Title: Canis lupus CERS4, Ceramide synthase 4 [E2RCC6]

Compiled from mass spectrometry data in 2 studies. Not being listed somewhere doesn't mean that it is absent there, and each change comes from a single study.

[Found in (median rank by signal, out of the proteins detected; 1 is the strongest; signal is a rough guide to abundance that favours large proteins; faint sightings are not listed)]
endothelial colony-forming cells | #3000 of 7200 (1 study)

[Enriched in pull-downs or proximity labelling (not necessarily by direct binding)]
claudin 10b pull-down vs GFP alone [anti-GFP pull-downs from MDCK-C7 cells expressing tagged human claudins or GFP]: 2.4× (n=4)
claudin 15 pull-down vs GFP alone [anti-GFP pull-downs from MDCK-C7 cells expressing tagged human claudins or GFP]: 3.2× (n=4)